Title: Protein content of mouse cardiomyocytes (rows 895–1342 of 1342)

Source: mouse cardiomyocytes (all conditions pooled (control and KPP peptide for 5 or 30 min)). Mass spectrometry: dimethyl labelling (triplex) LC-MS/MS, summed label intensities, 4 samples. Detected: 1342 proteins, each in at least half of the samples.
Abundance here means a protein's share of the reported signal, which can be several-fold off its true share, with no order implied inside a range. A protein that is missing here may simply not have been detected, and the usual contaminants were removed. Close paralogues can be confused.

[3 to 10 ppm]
gene_name	accession	protein
Abcd3	P55096	ATP-binding cassette sub-family D member 3
Acad11	Q80XL6	Acyl-CoA dehydrogenase family member 11
Acp6	Q8BP40	Lysophosphatidic acid phosphatase type 6
Actbl2	Q8BFZ3	Beta-actin-like protein 2
Adrm1	Q9JKV1	Proteasomal ubiquitin receptor ADRM1
Agpat3	Q9D517	1-acyl-sn-glycerol-3-phosphate acyltransferase gamma
Ahcy	P50247	Adenosylhomocysteinase
Aimp1	P31230	Aminoacyl tRNA synthase complex-interacting multifunctional protein 1
Akr1b7	P21300	Aldo-keto reductase family 1 member B7
Alms1	Q8K4E0	Centrosome-associated protein ALMS1
Amacr	O09174	Alpha-methylacyl-CoA racemase
Anxa11	P97384	Annexin A11
Anxa7	Q07076	Annexin A7
Ap2a2	P17427	AP-2 complex subunit alpha-2
Ap2b1/Ap1b1	Q9DBG3	AP-2 complex subunit beta
Apmap	Q9D7N9	Adipocyte plasma membrane-associated protein
Arl6ip5	Q8R5J9	PRA1 family protein 3
Arpc2	Q9CVB6	Actin-related protein 2/3 complex subunit 2
Arpc3	Q9JM76	Actin-related protein 2/3 complex subunit 3
Arpc5l	Q9D898	Actin-related protein 2/3 complex subunit 5-like protein
As3mt	Q91WU5	Arsenite methyltransferase
Asrgl1	Q8C0M9	Isoaspartyl peptidase/L-asparaginase
Atic	Q9CWJ9	Bifunctional purine biosynthesis protein ATIC
Atox1	O08997	Copper transport protein ATOX1
Atp2a3	Q64518	Sarcoplasmic/endoplasmic reticulum calcium ATPase 3
Atp6v1a	P50516	V-type proton ATPase catalytic subunit A
Atp6v1b2	P62814	V-type proton ATPase subunit B, brain isoform
Bola3	Q8CEI1	BolA-like protein 3
Cab39	Q06138	Calcium-binding protein 39
Cacybp	Q9CXW3	Calcyclin-binding protein
Calu	O35887	Calumenin
Camk2g	Q923T9	Calcium/calmodulin-dependent protein kinase type II subunit gamma
Cand1	Q6ZQ38	Cullin-associated NEDD8-dissociated protein 1
Capn2	O08529	Calpain-2 catalytic subunit
Capza1	P47753	F-actin-capping protein subunit alpha-1
Cav3	P51637	Caveolin-3
Ccdc18	Q640L5	Coiled-coil domain-containing protein 18
Ccdc47	Q9D024	PAT complex subunit CCDC47
Cct7	P80313	T-complex protein 1 subunit eta
Cdh13	Q9WTR5	Cadherin-13
Cenpv	Q9CXS4	Centromere protein V
Ckap4	Q8BMK4	Cytoskeleton-associated protein 4
Clip1	Q922J3	CAP-Gly domain-containing linker protein 1
Coa3	Q9D2R6	Cytochrome c oxidase assembly factor 3 homolog, mitochondrial
Copa	Q8CIE6	Coatomer subunit alpha
Copb2	O55029	Coatomer subunit beta'
Copg1	Q9QZE5	Coatomer subunit gamma-1
Cops5	O35864	COP9 signalosome complex subunit 5
Cox15	Q8BJ03	Heme A synthase COX15
Cse1l	Q9ERK4	Exportin-2
Csnk2a1	Q60737	Casein kinase II subunit alpha
Ctnnb1	Q02248	Catenin beta-1
Cul5	Q9D5V5	Cullin-5
Cyb5a	P56395	Cytochrome b5
Dctn2	Q99KJ8	Dynactin subunit 2
Ddost	O54734	Dolichyl-diphosphooligosaccharide--protein glycosyltransferase 48 kDa subunit
Ddx5	Q61656	Probable ATP-dependent RNA helicase DDX5
Derl1	Q99J56	Derlin-1
Dhdh	Q9DBB8	Trans-1,2-dihydrobenzene-1,2-diol dehydrogenase
Dnajb4	Q9D832	DnaJ homolog subfamily B member 4
Dnm3	Q8BZ98	Dynamin-3
Dusp3	Q9D7X3	Dual specificity protein phosphatase 3
Dync1li1	Q8R1Q8	Cytoplasmic dynein 1 light intermediate chain 1
Echdc2	Q3TLP5	Enoyl-CoA hydratase domain-containing protein 2, mitochondrial
Ecsit	Q9QZH6	Evolutionarily conserved signaling intermediate in Toll pathway, mitochondrial
Eif2s3y/Eif2s3x	Q9Z0N2	Eukaryotic translation initiation factor 2 subunit 3, Y-linked
Eif3e	P60229	Eukaryotic translation initiation factor 3 subunit E
Eif3h	Q91WK2	Eukaryotic translation initiation factor 3 subunit H
Eif4a2	P10630	Eukaryotic initiation factor 4A-II
Erap1	Q9EQH2	Endoplasmic reticulum aminopeptidase 1
Etfrf1	Q91V16	Electron transfer flavoprotein regulatory factor 1
Ezr	P26040	Ezrin
Fabp5	Q05816	Fatty acid-binding protein 5
Fars2	Q99M01	Phenylalanine--tRNA ligase, mitochondrial
Farsa	Q8C0C7	Phenylalanine--tRNA ligase alpha subunit
Farsb	Q9WUA2	Phenylalanine--tRNA ligase beta subunit
Fkbp1a	P26883	Peptidyl-prolyl cis-trans isomerase FKBP1A
Fscn1	Q61553	Fascin
G3bp1	P97855	Ras GTPase-activating protein-binding protein 1
Gart	Q64737	Trifunctional purine biosynthetic protein adenosine-3
Gdi1	P50396	Rab GDP dissociation inhibitor alpha
Get3	O54984	ATPase GET3
Get4	Q9D1H7	Golgi to ER traffic protein 4 homolog
Gk	Q64516	Glycerol kinase
Glrx	Q9QUH0	Glutaredoxin-1
Gnas	P63094	Guanine nucleotide-binding protein G(s) subunit alpha isoforms short
Gpam	Q61586	Glycerol-3-phosphate acyltransferase 1, mitochondrial
Gpd1l	Q3ULJ0	Glycerol-3-phosphate dehydrogenase 1-like protein
Gpx1	P11352	Glutathione peroxidase 1
Gpx4	O70325	Phospholipid hydroperoxide glutathione peroxidase GPX4
Gsr	P47791	Glutathione reductase, mitochondrial
Gstm5	P48774	Glutathione S-transferase Mu 5
Hccs	P53702	Holocytochrome c-type synthase
Hdgf	P51859	Hepatoma-derived growth factor
Hdhd2	Q3UGR5	Haloacid dehalogenase-like hydrolase domain-containing protein 2
Hdlbp	Q8VDJ3	Vigilin
Higd1a	Q9JLR9	HIG1 domain family member 1A, mitochondrial
Higd2a	Q9CQJ1	HIG1 domain family member 2A
Hnrnpa1	P49312	Heterogeneous nuclear ribonucleoprotein A1
Hnrnpm	Q9D0E1	Heterogeneous nuclear ribonucleoprotein M
Hp1bp3	Q3TEA8	Heterochromatin protein 1-binding protein 3
Hspa12b	Q9CZJ2	Heat shock 70 kDa protein 12B
Htra2	Q9JIY5	Serine protease HTRA2, mitochondrial
Isoc1	Q91V64	Isochorismatase domain-containing protein 1
Itga7	Q61738	Integrin alpha-7
Itpa	Q9D892	Inosine triphosphate pyrophosphatase
Kars1	Q99MN1	Lysine--tRNA ligase
Ktn1	Q61595	Kinectin
Kyat1	Q8BTY1	Kynurenine--oxoglutarate transaminase 1
Lactb	Q9EP89	Serine beta-lactamase-like protein LACTB, mitochondrial
Lamtor1	Q9CQ22	Ragulator complex protein LAMTOR1
Lars2	Q8VDC0	Probable leucine--tRNA ligase, mitochondrial
Lrrc59	Q922Q8	Leucine-rich repeat-containing protein 59
Lta4h	P24527	Leukotriene A-4 hydrolase
Mars2	Q499X9	Methionine--tRNA ligase, mitochondrial
Mif	P34884	Macrophage migration inhibitory factor
Mix23	Q8R3Q6	Protein MIX23
Mmaa	Q8C7H1	Methylmalonic aciduria type A homolog, mitochondrial
Mpst	Q99J99	3-mercaptopyruvate sulfurtransferase
Mrpl11	Q9CQF0	Large ribosomal subunit protein uL11m
Mrpl37	Q921S7	Large ribosomal subunit protein mL37
Mrpl38	Q8K2M0	Large ribosomal subunit protein mL38
Mrpl45	Q9D0Q7	Large ribosomal subunit protein mL45
Mrpl46	Q9EQI8	Large ribosomal subunit protein mL46
Mrpl47	Q8K2Y7	Large ribosomal subunit protein uL29m
Mrpl9	Q99N94	Large ribosomal subunit protein bL9m
Mrps17	Q9CQE3	Small ribosomal subunit protein uS17m
Mrps22	Q9CXW2	Small ribosomal subunit protein mS22
Mrps23	Q8VE22	Small ribosomal subunit protein mS23
Mrps25	Q9D125	Small ribosomal subunit protein mS25
Mrps27	Q8BK72	Small ribosomal subunit protein mS27
Mrps34	Q9JIK9	Small ribosomal subunit protein mS34
Mrps35	Q8BJZ4	Small ribosomal subunit protein mS35
Mtarc2	Q922Q1	Mitochondrial amidoxime reducing component 2
Mthfd1	Q922D8	C-1-tetrahydrofolate synthase, cytoplasmic
Mthfd2l	D3YZG8	Bifunctional methylenetetrahydrofolate dehydrogenase/cyclohydrolase 2, mitochondrial
Mul1	Q8VCM5	Mitochondrial ubiquitin ligase activator of NFKB 1
Myl12b	Q3THE2	Myosin regulatory light chain 12B
Myl7	Q9QVP4	Myosin regulatory light chain 2, atrial isoform
Nap1l1	P28656	Nucleosome assembly protein 1-like 1
Naprt	Q8CC86	Nicotinate phosphoribosyltransferase
Naxd	Q9CZ42	ATP-dependent (S)-NAD(P)H-hydrate dehydratase
Ndufaf2	Q59J78	NADH dehydrogenase [ubiquinone] 1 alpha subcomplex assembly factor 2
Nedd4l	Q8CFI0	E3 ubiquitin-protein ligase NEDD4-like
Nedd8	P29595	Ubiquitin-like protein NEDD8
Nexn	Q7TPW1	Nexilin
Nnt	Q61941	NAD(P) transhydrogenase, mitochondrial
Nol3	Q9D1X0	Nucleolar protein 3
Npepl1	Q6NSR8	Probable aminopeptidase NPEPL1
Npm1	Q61937	Nucleophosmin
Nqo1	Q64669	NAD(P)H dehydrogenase [quinone] 1
Nqo2	Q9JI75	Ribosyldihydronicotinamide dehydrogenase [quinone]
Numa1	E9Q7G0	Nuclear mitotic apparatus protein 1
Oxsm	Q9D404	3-oxoacyl-[acyl-carrier-protein] synthase, mitochondrial
Pa2g4	P50580	Proliferation-associated protein 2G4
Pcyox1	Q9CQF9	Prenylcysteine oxidase 1
Pdlim1	O70400	PDZ and LIM domain protein 1
Pdpr	Q7TSQ8	Pyruvate dehydrogenase phosphatase regulatory subunit, mitochondrial
Pgp	Q8CHP8	Glycerol-3-phosphate phosphatase
Phyh	O35386	Phytanoyl-CoA dioxygenase, peroxisomal
Picalm	Q7M6Y3	Phosphatidylinositol-binding clathrin assembly protein
Pigs	Q6PD26	GPI-anchor transamidase component PIGS
Plin2	P43883	Perilipin-2
Pls1/Pls3	Q3V0K9	Plastin-1
Pnp	P23492	Purine nucleoside phosphorylase
Por	P37040	NADPH--cytochrome P450 reductase
Ppox	P51175	Protoporphyrinogen oxidase
Ppp1r7	Q3UM45	Protein phosphatase 1 regulatory subunit 7
Prkaa2	Q8BRK8	5'-AMP-activated protein kinase catalytic subunit alpha-2
Prkab1/Prkab2	Q9R078	5'-AMP-activated protein kinase subunit beta-1
Prkag1	O54950	5'-AMP-activated protein kinase subunit gamma-1
Prkar2a	P12367	cAMP-dependent protein kinase type II-alpha regulatory subunit
Prmt5	Q8CIG8	Protein arginine N-methyltransferase 5
Prpf8	Q99PV0	Pre-mRNA-processing-splicing factor 8
Psmb1	O09061	Proteasome subunit beta type-1
Psmb3	Q9R1P1	Proteasome subunit beta type-3
Psmb5	O55234	Proteasome subunit beta type-5
Psmc2	P46471	26S proteasome regulatory subunit 7
Psmd13	Q9WVJ2	26S proteasome non-ATPase regulatory subunit 13
Psmd14	O35593	26S proteasome non-ATPase regulatory subunit 14
Psmd6	Q99JI4	26S proteasome non-ATPase regulatory subunit 6
Ptpn11	P35235	Tyrosine-protein phosphatase non-receptor type 11
Pura	P42669	Transcriptional activator protein Pur-alpha
Qars1	Q8BML9	Glutamine--tRNA ligase
Qdpr	Q8BVI4	Dihydropteridine reductase
Rab18	P35293	Ras-related protein Rab-18
Rab21	P35282	Ras-related protein Rab-21
Rac1/Rac2	P63001	Ras-related C3 botulinum toxin substrate 1
Ralb/Rala	Q9JIW9	Ras-related protein Ral-B
Rars2	Q3U186	Probable arginine--tRNA ligase, mitochondrial
Rbm3	O89086	RNA-binding protein 3
Rdh13	Q8CEE7	Retinol dehydrogenase 13
Rnh1	Q91VI7	Ribonuclease inhibitor
Rpl11	Q9CXW4	Large ribosomal subunit protein uL5
Rpl19	P84099	Large ribosomal subunit protein eL19
Rpl22	P67984	Large ribosomal subunit protein eL22
Rpl26	P61255	Large ribosomal subunit protein uL24
Rpl28	P41105	Large ribosomal subunit protein eL28
Rpl30	P62889	Large ribosomal subunit protein eL30
Rpl34	Q9D1R9	Large ribosomal subunit protein eL34
Rpl35	Q6ZWV7	Large ribosomal subunit protein uL29
Rpl35a	O55142	Large ribosomal subunit protein eL33
Rpl8	P62918	Large ribosomal subunit protein uL2
Rps14	P62264	Small ribosomal subunit protein uS11
Rps3a	P97351	Small ribosomal subunit protein eS1
Rps5	P97461	Small ribosomal subunit protein uS7
Rps6	P62754	Small ribosomal subunit protein eS6
Rras	P10833	Ras-related protein R-Ras
Rtn3	Q9ES97	Reticulon-3
Sco1	Q5SUC9	Protein SCO1 homolog, mitochondrial
Scrn3	Q3TMH2	Secernin-3
Septin7	O55131	Septin-7
Serhl	Q9EPB5	Serine hydrolase-like protein
Sirt3	Q8R104	NAD-dependent protein deacetylase sirtuin-3
Skp1	Q9WTX5	S-phase kinase-associated protein 1
Slc25a51	Q5HZI9	Mitochondrial nicotinamide adenine dinucleotide transporter SLC25A51
Smpd2	O70572	Sphingomyelin phosphodiesterase 2
Snd1	Q78PY7	Staphylococcal nuclease domain-containing protein 1
Snrpb/Snrpn	P27048	Small nuclear ribonucleoprotein-associated protein B
Snx3	O70492	Sorting nexin-3
Ssbp1	Q9CYR0	Single-stranded DNA-binding protein, mitochondrial
Stom	P54116	Stomatin
Sumo2/Sumo3	P61957	Small ubiquitin-related modifier 2
Suox	Q8R086	Sulfite oxidase, mitochondrial
Supv3l1	Q80YD1	ATP-dependent RNA helicase SUPV3L1, mitochondrial
Syncrip	Q7TMK9	Heterogeneous nuclear ribonucleoprotein Q
Synj2bp	Q9D6K5	Synaptojanin-2-binding protein
Tagln2	Q9WVA4	Transgelin-2
Tango2	P54797	Transport and Golgi organization 2 homolog
Tbxt	P20293	T-box transcription factor T
Tfam	P40630	Transcription factor A, mitochondrial
Them4	Q3UUI3	Acyl-coenzyme A thioesterase THEM4
Timm8b	P62077	Mitochondrial import inner membrane translocase subunit Tim8 B
Tkt	P40142	Transketolase
Tmem65	Q4VAE3	Transmembrane protein 65
Tmsb4x	P20065	Thymosin beta-4
Tollip	Q9QZ06	Toll-interacting protein
Tomm5	B1AXP6	Mitochondrial import receptor subunit TOM5 homolog
Tomm70	Q9CZW5	Mitochondrial import receptor subunit TOM70
Tpd52l2	Q9CYZ2	Tumor protein D54
Tpm2	P58774	Tropomyosin beta chain
Tubb2b/Tubb2a	Q9CWF2	Tubulin beta-2B chain
Txn2	P97493	Thioredoxin, mitochondrial
Txndc17	Q9CQM5	Thioredoxin domain-containing protein 17
Ube2k	P61087	Ubiquitin-conjugating enzyme E2 K
Ube2l3	P68037	Ubiquitin-conjugating enzyme E2 L3
Ube2v2/Ube2v1	Q9D2M8	Ubiquitin-conjugating enzyme E2 variant 2
Upf1	Q9EPU0	Regulator of nonsense transcripts 1
Vapb	Q9QY76	Vesicle-associated membrane protein-associated protein B
Vwa5a	Q99KC8	von Willebrand factor A domain-containing protein 5A
Yars2	Q8BYL4	Tyrosine--tRNA ligase, mitochondrial
Ybx1/Ybx2	P62960	Y-box-binding protein 1
Ywhaq	P68254	14-3-3 protein theta

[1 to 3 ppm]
gene	accession	description
Abcd1	P48410	ATP-binding cassette sub-family D member 1
Acacb	E9Q4Z2	Acetyl-CoA carboxylase 2
Actn3	O88990	Alpha-actinin-3
Actn4	P57780	Alpha-actinin-4
Akap1	O08715	A-kinase anchor protein 1, mitochondrial
Akr1a1	Q9JII6	Aldo-keto reductase family 1 member A1
Aldh1l2	Q8K009	Mitochondrial 10-formyltetrahydrofolate dehydrogenase
Ap3d1	O54774	AP-3 complex subunit delta-1
Arfgef2/Arfgef1	A2A5R2	Brefeldin A-inhibited guanine nucleotide-exchange protein 2
Arpc4	P59999	Actin-related protein 2/3 complex subunit 4
Arvcf	P98203	Splicing regulator ARVCF
Atp6v0a1	Q9Z1G4	V-type proton ATPase 116 kDa subunit a 1
Bag2	Q91YN9	BAG family molecular chaperone regulator 2
Bcam	Q9R069	Basal cell adhesion molecule
Btf3l4	Q9CQH7	Transcription factor BTF3 homolog 4
Cacna1c/Cacna1d/Cacna1s/…	Q01815	Voltage-dependent L-type calcium channel subunit alpha-1C
Cdc37	Q61081	Hsp90 co-chaperone Cdc37
Cisd3	B1AR13	CDGSH iron-sulfur domain-containing protein 3, mitochondrial
Cltb	Q6IRU5	Clathrin light chain B
Cmya5	Q70KF4	Cardiomyopathy-associated protein 5
Col1a1	P11087	Collagen alpha-1(I) chain
Cops7a	Q9CZ04	COP9 signalosome complex subunit 7a
Cpne3	Q8BT60	Copine-3
Cstb	Q62426	Cystatin-B
Cyb5b	Q9CQX2	Cytochrome b5 type B
Ddx1	Q91VR5	ATP-dependent RNA helicase DDX1
Dhodh	O35435	Dihydroorotate dehydrogenase (quinone), mitochondrial
Dhrs7	Q9CXR1	Dehydrogenase/reductase SDR family member 7
Dhrs7b	Q99J47	Dehydrogenase/reductase SDR family member 7B
Dpy30	Q99LT0	Protein dpy-30 homolog
Ecpas	Q6PDI5	Proteasome adapter and scaffold protein ECM29
Eif2s1	Q6ZWX6	Eukaryotic translation initiation factor 2 subunit 1
Eif2s2	Q99L45	Eukaryotic translation initiation factor 2 subunit 2
Eif3m	Q99JX4	Eukaryotic translation initiation factor 3 subunit M
Eif5b	Q05D44	Eukaryotic translation initiation factor 5B
Emc7	Q9EP72	Endoplasmic reticulum membrane protein complex subunit 7
Eml2	Q7TNG5	Echinoderm microtubule-associated protein-like 2
Erlin2	Q8BFZ9	Erlin-2
Fbl/Fbll1	P35550	rRNA 2'-O-methyltransferase fibrillarin
Flnb	Q80X90	Filamin-B
Ghitm	Q91VC9	Growth hormone-inducible transmembrane protein
Gls	D3Z7P3	Glutaminase kidney isoform, mitochondrial
Gnpat	P98192	Dihydroxyacetone phosphate acyltransferase
Gpt	Q8QZR5	Alanine aminotransferase 1
Grb2	Q60631	Growth factor receptor-bound protein 2
H1-1	P43275	Histone H1.1
H2-K1/H2-D1	P01901	H-2 class I histocompatibility antigen, K-B alpha chain
Hagh	Q99KB8	Hydroxyacylglutathione hydrolase, mitochondrial
Hint3	Q9CPS6	Adenosine 5'-monophosphoramidase HINT3
Hnrnpa0	Q9CX86	Heterogeneous nuclear ribonucleoprotein A0
Hnrnpu	Q8VEK3	Heterogeneous nuclear ribonucleoprotein U
Hprt1	P00493	Hypoxanthine-guanine phosphoribosyltransferase
Hras/Nras/Kras	Q61411	GTPase HRas
Huwe1	Q7TMY8	E3 ubiquitin-protein ligase HUWE1
Iars1	Q8BU30	Isoleucine--tRNA ligase, cytoplasmic
Iba57	Q8CAK1	Iron-sulfur cluster assembly factor IBA57, mitochondrial
Ide	Q9JHR7	Insulin-degrading enzyme
Impa2	Q91UZ5	Inositol monophosphatase 2
Lamp2	P17047	Lysosome-associated membrane glycoprotein 2
Lars1	Q8BMJ2	Leucine--tRNA ligase, cytoplasmic
Lrpap1	P55302	Alpha-2-macroglobulin receptor-associated protein
Lzic	Q8K3C3	Protein LZIC
Mars1	Q68FL6	Methionine--tRNA ligase, cytoplasmic
Mcat	Q8R3F5	Malonyl-CoA-acyl carrier protein transacylase, mitochondrial
Mcur1	Q9CXD6	Mitochondrial calcium uniporter regulator 1
Mff	Q6PCP5	Mitochondrial fission factor
Mmab	Q9D273	Corrinoid adenosyltransferase MMAB
Mrpl20	Q9CQL4	Large ribosomal subunit protein bL20m
Mrpl24	Q9CQ06	Large ribosomal subunit protein uL24m
Mrpl27	Q99N92	Large ribosomal subunit protein bL27m
Mrpl28	Q9D1B9	Large ribosomal subunit protein bL28m
Mrpl3	Q99N95	Large ribosomal subunit protein uL3m
Mrpl39	Q9JKF7	Large ribosomal subunit protein mL39
Mrps2	Q924T2	Small ribosomal subunit protein uS2m
Msrb2	Q78J03	Methionine-R-sulfoxide reductase B2, mitochondrial
Mtfr1l	Q9CWE0	Mitochondrial fission regulator 1-like
Mtres1	Q9CQF4	Mitochondrial transcription rescue factor 1
Mtx1	P47802	Metaxin-1
Myh11	O08638	Myosin-11
Mypn	Q5DTJ9	Myopalladin
Myzap	Q3UIJ9	Myocardial zonula adherens protein
Nadk2	Q8C5H8	NAD kinase 2, mitochondrial
Nono	Q99K48	Non-POU domain-containing octamer-binding protein
Nsfl1c	Q9CZ44	NSFL1 cofactor p47
Nubpl	Q9CWD8	Iron-sulfur cluster transfer protein NUBPL
Nudt6	Q8CH40	Nucleoside diphosphate-linked moiety X motif 6
Oplah	Q8K010	5-oxoprolinase
Pacs1	Q8K212	Phosphofurin acidic cluster sorting protein 1
Parvb	Q9ES46	Beta-parvin
Pdcd10	Q8VE70	Programmed cell death protein 10
Pdcd6ip	Q9WU78	Programmed cell death 6-interacting protein
Pex19	Q8VCI5	Peroxisomal biogenesis factor 19
Pnpla8	Q8K1N1	Calcium-independent phospholipase A2-gamma
Ppp1r12b	Q8BG95	Protein phosphatase 1 regulatory subunit 12B
Ppp3ca	P63328	Protein phosphatase 3 catalytic subunit alpha
Psmd8	Q9CX56	26S proteasome non-ATPase regulatory subunit 8
Rab12	P35283	Ras-related protein Rab-12
Rad23b	P54728	UV excision repair protein RAD23 homolog B
Rhot1	Q8BG51	Mitochondrial Rho GTPase 1
Rpl13a	P19253	Large ribosomal subunit protein uL13
Rpl29	P47915	Large ribosomal subunit protein eL29
Rpl32	P62911	Large ribosomal subunit protein eL32
Rps21	Q9CQR2	Small ribosomal subunit protein eS21
Rps27l	Q6ZWY3	Small ribosomal subunit protein eS27-like
Rragc/Rragd	Q99K70	Ras-related GTP-binding protein C
Sar1b	Q9CQC9	Small COPII coat GTPase SAR1B
Set	Q9EQU5	Protein SET
Sf3b3	Q921M3	Splicing factor 3B subunit 3
Slc30a9	Q5IRJ6	Proton-coupled zinc antiporter SLC30A9, mitochondrial
Srp68	Q8BMA6	Signal recognition particle subunit SRP68
Srsf7	Q8BL97	Serine/arginine-rich splicing factor 7
St13	Q99L47	Hsc70-interacting protein
Surf4	Q64310	Surfeit locus protein 4
Syne1	Q6ZWR6	Nesprin-1
Tamm41	Q3TUH1	Phosphatidate cytidylyltransferase, mitochondrial
Tigar	Q8BZA9	Fructose-2,6-bisphosphatase TIGAR
Timm10b	Q9WV96	Mitochondrial import inner membrane translocase subunit Tim10 B
Timm29	Q8BGX2	Mitochondrial import inner membrane translocase subunit Tim29
Tmem109	Q3UBX0	Voltage-gated monoatomic cation channel TMEM109
Tmod4	Q9JLH8	Tropomodulin-4
Tnni3k	Q5GIG6	Serine/threonine-protein kinase TNNI3K
Tpp2	Q64514	Tripeptidyl-peptidase 2
Uggt1	Q6P5E4	UDP-glucose:glycoprotein glucosyltransferase 1
Usp15	Q8R5H1	Ubiquitin carboxyl-terminal hydrolase 15
Usp9x	P70398	Ubiquitin carboxyl-terminal hydrolase 9X
Vps26a	P40336	Vacuolar protein sorting-associated protein 26A
Vps29	Q9QZ88	Vacuolar protein sorting-associated protein 29
Xpo1	Q6P5F9	Exportin-1

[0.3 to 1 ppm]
gene_name	accession	description
Acsl6	Q91WC3	Long-chain-fatty-acid--CoA ligase 6
Ankh	Q9JHZ2	Mineralization regulator ANKH
Atp2b1	G5E829	Plasma membrane calcium-transporting ATPase 1
B2m	P01887	Beta-2-microglobulin
Bcap31	Q61335	B-cell receptor-associated protein 31
Bles03	Q8VD62	UPF0696 protein C11orf68 homolog
Clpb	Q60649	Mitochondrial disaggregase
Cmpk1	Q9DBP5	UMP-CMP kinase
Col1a2	Q01149	Collagen alpha-2(I) chain
Coro6	Q920M5	Coronin-6
Crk	Q64010	Adapter molecule crk
Ctnnd1	P30999	Catenin delta-1
Dhx9	O70133	ATP-dependent RNA helicase A
Eif3i	Q9QZD9	Eukaryotic translation initiation factor 3 subunit I
Emd	O08579	Emerin
Flad1	Q8R123	FAD synthase
Galk2	Q68FH4	N-acetylgalactosamine kinase
Hmox2	O70252	Heme oxygenase 2
Hyou1	Q9JKR6	Hypoxia up-regulated protein 1
Itga1	Q3V3R4	Integrin alpha-1
Lman2	Q9DBH5	Vesicular integral-membrane protein VIP36
Lmnb2	P21619	Lamin-B2
Mapkapk2	P49138	MAP kinase-activated protein kinase 2
Metap1	Q8BP48	Methionine aminopeptidase 1
Mlec	Q6ZQI3	Malectin
Mlf2	Q99KX1	Myeloid leukemia factor 2
Mlip	Q5FW52	Muscular LMNA-interacting protein
Mrpl55	Q9CZ83	Large ribosomal subunit protein mL55
Mrps30	Q9D0G0	Large ribosomal subunit protein mL65
Nomo1	Q6GQT9	BOS complex subunit NOMO1
Nrap	Q80XB4	Nebulin-related-anchoring protein
Nudt19	P11930	Acyl-coenzyme A diphosphatase NUDT19
Nudt2	P56380	Bis(5'-nucleosyl)-tetraphosphatase [asymmetrical]
Nup85	Q8R480	Nuclear pore complex protein Nup85
Osbp	Q3B7Z2	Oxysterol-binding protein 1
Pafah1b1	P63005	Platelet-activating factor acetylhydrolase IB subunit beta
Ppid	Q9CR16	Peptidyl-prolyl cis-trans isomerase D
Ptma	P26350	Prothymosin alpha
Ptpa	P58389	Serine/threonine-protein phosphatase 2A activator
Pycard	Q9EPB4	Apoptosis-associated speck-like protein containing a CARD
Rexo2	Q9D8S4	Oligoribonuclease, mitochondrial
Sco2	Q8VCL2	Protein SCO2 homolog, mitochondrial
Sptb	P15508	Spectrin beta chain, erythrocytic
Svil	Q8K4L3	Supervillin
Synpo	Q8CC35	Synaptopodin
Timm23	Q9WTQ8	Mitochondrial import inner membrane translocase subunit Tim23
Tmlhe	Q91ZE0	Trimethyllysine dioxygenase, mitochondrial
Tomm40l	Q9CZR3	Mitochondrial import receptor subunit TOM40B
Ubr4	A2AN08	E3 ubiquitin-protein ligase UBR4
Vac14	Q80WQ2	Protein VAC14 homolog
Wfs1	P56695	Wolframin

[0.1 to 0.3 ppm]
gene	accession	protein_name
Abcf2	Q99LE6	ATP-binding cassette sub-family F member 2
Bpnt1	Q9Z0S1	3'(2'),5'-bisphosphate nucleotidase 1
Eif3j1/Eif3j2	Q3UGC7	Eukaryotic translation initiation factor 3 subunit J-A
Fah	P35505	Fumarylacetoacetase
Fth1	P09528	Ferritin heavy chain
Gsk3b	Q9WV60	Glycogen synthase kinase-3 beta
Hist1h2ap/Hist1h2ao/Hist1h2an/…	C0HKE9	Histone H2A type 1-P
Mapk14	P47811	Mitogen-activated protein kinase 14
Napg	Q9CWZ7	Gamma-soluble NSF attachment protein
Palmd	Q9JHU2	Palmdelphin
Rpl36a	P83882	Large ribosomal subunit protein eL42
Srsf1	Q6PDM2	Serine/arginine-rich splicing factor 1
TCAIM	Q66JZ4	T-cell activation inhibitor, mitochondrial
Ttc19	Q8CC21	Tetratricopeptide repeat protein 19, mitochondrial
Vps36	Q91XD6	Vacuolar protein-sorting-associated protein 36
Ykt6	Q9CQW1	Synaptobrevin homolog YKT6